## SALL4, Sal-like protein 4, Homo sapiens [Q9UJQ4]

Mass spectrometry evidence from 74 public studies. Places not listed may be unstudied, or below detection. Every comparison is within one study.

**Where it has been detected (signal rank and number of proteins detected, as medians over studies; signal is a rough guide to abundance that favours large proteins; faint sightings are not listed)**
  hESC-derived organoids; #330 of 7200 (1 study)
  stem cell-derived cerebral organoids; #530 of 5600 (1 study)
  pluripotent stem cells; #700 of 5600 (1 study)
  embryonic stem cells; #810 of 7100 (6 studies, 370 to 1300)
  induced pluripotent stem cells; #880 of 7000 (20 studies, middle half 640 to 1000)
  embryoid bodies; #950 of 7200 (1 study)
  cancer cell lines; #1100 of 7300 (1 study)
  ChiPS4 cells; #870 of 3900 (1 study)
  NT2-D1 cells; #980 of 4800 (1 study)
  naive pluripotent stem cells; #980 of 4300 (1 study)
  iPS cells; #870 of 3400 (5 studies, 520 to 1100)
  iPSC-derived cardiomyocyte differentiation culture; #1100 of 4400 (1 study)
  H9 embryonic stem cells; #1200 of 4600 (1 study)
  Huh7 cells (Homo sapiens with Severe acute respiratory syndrome coronavirus 2); #1100 of 4200 (1 study)
  iPSC-derived cardiomyocytes; #1400 of 6200 (3 studies, 1300 to 3100)
  neural progenitor cells; #1600 of 7500 (2 studies, 1400 to 1800)
  iPSC-derived neurons; #1600 of 6900 (3 studies, 1600 to 4100)
  iPSC-derived cardiac cells; #1700 of 6800 (1 study)
  trophectoderm-like cells; #1900 of 8600 (1 study)
  1411H cells; #990 of 2100 (1 study)
  A2780 cells; #1800 of 6100 (4 studies, 1300 to 2600)
  iPSC-derived midbrain progenitor cells; #1900 of 6700 (1 study)
  neural stem cells; #2100 of 8400 (2 studies, 1300 to 3000)
  2102Ep cells; #1300 of 3200 (1 study)
  ovarian carcinoma; #1600 of 4400 (1 study)
  neural stem cell spheroids; #1400 of 2600 (1 study)
  cerebral organoids; #2000 of 5100 (2 studies, 1700 to 2300)
  OV231 cells; #3100 of 7200 (1 study)
  BeWo b30 cells; #2100 of 3400 (1 study)
  PEO1 cells; #3000 of 6300 (1 study)
  brainstem organoids; #2100 of 3000 (1 study)
  breast; #3000 of 5900 (1 study)
  stem cell-derived islets; #2900 of 4700 (1 study)
  induced hepatocytes; #3300 of 5900 (1 study)
  blastocyst; #3400 of 5800 (1 study)
  foreskin fibroblasts; #3800 of 7200 (1 study)
  induced neurons; #4100 of 7800 (2 studies, 3900 to 4200)
  OVCAR-3 cells; #4100 of 7300 (1 study)
  lentoid bodies; #4600 of 8700 (1 study)
  HEK293 cells; #4900 of 7700 (1 study)

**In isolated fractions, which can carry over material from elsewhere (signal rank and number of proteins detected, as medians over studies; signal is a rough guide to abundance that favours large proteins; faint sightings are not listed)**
  NCCIT cells, membranes; #990 of 3400 (1 study)
  naive pluripotent stem cells, chromatin; #1400 of 5600 (1 study)

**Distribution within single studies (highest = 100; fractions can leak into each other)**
  induced pluripotent stem cells 100, embryoid bodies 83, foreskin fibroblasts 20
  induced pluripotent stem cells 100, HT-29 cells 6, RKO cells 4
  embryonic stem cells 100, embryoid bodies 76, foreskin fibroblasts 26
  embryonic stem cells 100, embryoid bodies 48, foreskin fibroblasts 25
  embryonic stem cells 100, 2102Ep cells 48
  induced pluripotent stem cells 100
  HuH-6 cells 100, HLE cells 4, PLC/PRF/5 cells 3, Hep3B cells 2, down to PH5CH hepatocytes 1
  Huh-6 cells 100, HLE cells 4, PLC/PRF/5 cells 3, Hep3B cells 2, down to PH5CH cells 1
  A2780 cells 100
  fractions of neural stem cells: nucleus 100, whole 25, cytosol 10

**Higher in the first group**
  human induced pluripotent stem cells 201B7 vs human dermal fibroblasts HDF1388 in culture | iPSC 201B7 vs parental dermal fibroblasts | quantified only in iPSC (n=3)
  human Ff-I01 iPSCs differentiated into hepatocyte-like cells in 2D culture | day 4 of differentiation vs day 0 iPSCs | 3.6× (n=2)
  human Ff-I01 iPSCs differentiated into hepatocyte-like cells in 2D culture | day 7 of differentiation vs day 0 iPSCs | 3.8× (n=3)
  human Ff-I01 iPSCs differentiated into hepatocyte-like cells in 2D culture | day 9 of differentiation vs day 0 iPSCs | 1.7× (n=3)

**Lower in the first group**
  human cerebral organoids derived from stem cells | day 43 vs day 0 of differentiation | 4.1× (n=4)
  human cerebral organoids derived from stem cells | day 70 vs day 0 of differentiation | 3.7× (n=4)
  human cerebral organoids derived from stem cells | day 120 vs day 0 of differentiation | 4.1× (n=4)
  10-week cortical organoids differentiated from human induced pluripotent stem cells vs human induced pluripotent stem cells (UCLiOO017-A-1 line) | cortical organoids (IDMA medium) vs undifferentiated iPSCs | quantified only in iPSC (n=3)
  human neural stem cells differentiated in culture for 14 days vs human neural stem cells in culture | 14 days of differentiation (PBS) vs undifferentiated | 3× (n=3)
  embryoid bodies differentiated from human H9 embryonic stem cells vs human H9 embryonic stem cells | embryoid body differentiation vs undifferentiated stem cells | 1.3× (n=3)
  embryoid bodies differentiated from human HS980 embryonic stem cells vs human HS980 embryonic stem cells | embryoid body differentiation vs undifferentiated stem cells | 2.1× (n=3)
  induced hepatocytes differentiated from human iPSCs in culture vs human induced pluripotent stem cells | induced hepatocytes vs iPSCs, both control | 4.7× (n=5)
  human hiPSC-derived Ngn2-induced neurons vs human hiPSCs | Ngn2-induced neurons (18 days) vs hiPSCs | 16× (n=2)
  human iPSC-derived NGN2-induced glutamatergic neurons | differentiation time point 10 vs time point 1 | 3.4× (n=2)
  H9 human embryonic stem cells differentiating into induced neurons by NGN2 induction | day 1 vs day 0 of neuronal differentiation | 1.7× (n=2)
  H9 human embryonic stem cells differentiating into induced neurons by NGN2 induction | day 2 vs day 0 of neuronal differentiation | 3.6× (n=2)
  H9 human embryonic stem cells differentiating into induced neurons by NGN2 induction | day 4 vs day 0 of neuronal differentiation | 4× (n=2)
  H9 human embryonic stem cells differentiating into induced neurons by NGN2 induction | day 6 vs day 0 of neuronal differentiation | 4.8× (n=2); this study has 3 more such comparisons
  human iPSC-derived NGN2-induced glial-free excitatory neurons (igNeurons) differentiated from iPSCs | 9 days of differentiation vs undifferentiated iPSCs | 19× (n=3)
  human iPSC-derived NGN2-induced glial-free excitatory neurons (igNeurons) differentiated from iPSCs | day 40 neurons vs undifferentiated iPSCs | 7.3× (n=3)
  human iPSC-derived cells carrying doxycycline-inducible NGN2, cultured feeder-free | day 7 of neuronal induction vs undifferentiated iPSCs | 15× (n=3)
  human iPSC-derived cells carrying doxycycline-inducible NGN2, cultured feeder-free | day 14 of neuronal induction vs undifferentiated iPSCs | 10× (n=3)
  human iPSC-derived cardiomyocytes | day 60 vs day 5 of maturation, wild type | 54× (n=3)
  human iPSC-derived cardiomyocytes | day 60 vs day 5 of maturation, cTnC D65A mutant | 140× (n=3)
  human induced pluripotent stem cells differentiated into keratinocytes in culture | day 17 of differentiation vs day 0 | 5.4× (n=5)
  human KOLF2.1J iPSCs differentiated into neurons in culture | day 3 of neuronal differentiation vs undifferentiated iPSCs | 2.1× (n=5)
  human KOLF2.1J iPSCs differentiated into neurons in culture | day 7 of neuronal differentiation vs undifferentiated iPSCs | 7.9× (n=5)
  human KOLF2.1J iPSCs differentiated into neurons in culture | day 10 of neuronal differentiation vs undifferentiated iPSCs | 20× (n=5)
  human KOLF2.1J iPSCs differentiated into neurons in culture | day 14 of neuronal differentiation vs undifferentiated iPSCs | 24× (n=5); this study has 2 more such comparisons
  human NGN3-inducible iPSC-derived neurons (NGN3m line) differentiated in culture | day 3 vs day 0 of doxycycline-induced NGN3 differentiation | 4× (n=3)
  human NGN3-inducible iPSC-derived neurons (NGN3m line) differentiated in culture | day 5 vs day 0 of doxycycline-induced NGN3 differentiation | 7.9× (n=3)
  human NGN3-inducible iPSC-derived neurons (NGN3m line) differentiated in culture | day 5 vs day 3 of doxycycline-induced NGN3 differentiation | 2× (n=3)
  human Ff-I01 iPSCs differentiated into hepatocyte-like cells in 2D culture | day 13 of differentiation vs day 0 iPSCs | 2.1× (n=3)
  human Ff-I01 iPSCs differentiated into hepatocyte-like cells in 2D culture | day 17 of differentiation vs day 0 iPSCs | 3.9× (n=2)
  human Ff-I01 iPSCs differentiated into hepatocyte-like cells in 2D culture | day 21 of differentiation vs day 0 iPSCs | 5.8× (n=3)
  neural progenitor cells differentiated from human induced pluripotent stem cells vs human induced pluripotent stem cells | neural progenitor cells vs pluripotent stem cells | quantified only in iPSC (n=6)
  3D neural stem cell spheroids derived from human SBAD2 iPSCs by neural induction vs human SBAD2 induced pluripotent stem cells | day 21 neural stem cells vs day 0 iPSCs | 2.1× (n=5)
  pancreatic cells differentiated in vitro from human embryonic stem cell line HUES8 | day 59 duct-like organoids vs day 13 pancreatic progenitors | 2.2× (n=3)
  human pluripotent stem cells differentiating into cerebral organoids | 8 days vs 0 min of differentiation | 1.4× (n=4)
  human naive pluripotent stem cells differentiated in 2D culture toward trophectoderm | 2% DMSO vs N2B27 medium without DMSO | 2.3×

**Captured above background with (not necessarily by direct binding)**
  anti-FLAG pull-downs from nuclear extract of human induced pluripotent stem cells | MBD3-3xFLAG pull-down vs untagged control pull-down | 200× (n=3)
  anti-GATA4 pull-downs from nuclear extracts of human iPSC-derived cardiac progenitors | anti-GATA4 pull-down from wild-type vs GATA4-knockout cells | quantified only in wild type (n=3)

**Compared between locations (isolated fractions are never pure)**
  Homo sapiens | embryonal carcinoma cells vs foreskin fibroblasts | quantified only in EC cells (n=3)
  Homo sapiens | embryonic stem cells vs foreskin fibroblasts | quantified only in hESCs (n=3)
  Homo sapiens | fibroblasts vs iPSCs | 5.1× lower (n=3)
  Homo sapiens | foreskin fibroblasts vs H9 embryonic stem cells | 3.8× lower (n=3)
  Homo sapiens | foreskin fibroblasts vs HS980 embryonic stem cells | 4× lower (n=3)
  Homo sapiens | HT-29 cells vs iPSCs | 17× lower (n=3)
  Homo sapiens | HUVECs vs iPSCs | quantified only in iPSC (n=3)
  Homo sapiens | hiPS cells vs HEK293 cells, both carrying inducible KRAB-dCas9 | 10× higher (n=3)
  human neural stem cells | nucleus vs whole cell input | 4× higher (n=4)
  human neural stem cells | nucleus vs cytosol | 9.8× higher (n=4)
  Homo sapiens | RKO cells vs iPSCs | 23× lower (n=3)

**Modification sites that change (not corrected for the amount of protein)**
  S1019 phosphorylation (Q9UJQ4): human pluripotent stem cells differentiating into cerebral organoids | 8 days vs 0 min of differentiation | 1.3× lower (n=4)
  S126 phosphorylation (Q9UJQ4): human pluripotent stem cells differentiating into cerebral organoids | 8 days vs 0 min of differentiation | 1.5× lower (n=4)
  S307 phosphorylation (Q9UJQ4): human pluripotent stem cells differentiating into cerebral organoids | 4 days vs 0 min of differentiation | 1.8× higher (n=4)
  S719 phosphorylation (Q9UJQ4): human pluripotent stem cells differentiating into cerebral organoids | 4 days vs 0 min of differentiation | 1.7× higher (n=4)
  S789 phosphorylation (Q9UJQ4): human pluripotent stem cells differentiating into cerebral organoids | 8 days vs 0 min of differentiation | 1.7× lower (n=4)
  S800 phosphorylation (Q9UJQ4): human pluripotent stem cells differentiating into cerebral organoids | 8 days vs 0 min of differentiation | 1.7× lower (n=4)
  S802 phosphorylation (Q9UJQ4): human pluripotent stem cells differentiating into cerebral organoids | 8 days vs 0 min of differentiation | 1.9× lower (n=4)
  S815 phosphorylation (Q9UJQ4): human pluripotent stem cells differentiating into cerebral organoids | 4 days vs 0 min of differentiation | 1.8× higher (n=4)
  S852 phosphorylation (Q9UJQ4): human pluripotent stem cells differentiating into cerebral organoids | 8 days vs 0 min of differentiation | 2.2× lower (n=4)
  T817 phosphorylation (Q9UJQ4): human pluripotent stem cells differentiating into cerebral organoids | 1 day vs 0 min of differentiation | 1.8× higher (n=4)
  T817 phosphorylation (Q9UJQ4): human pluripotent stem cells differentiating into cerebral organoids | 4 days vs 0 min of differentiation | 2.1× higher (n=4)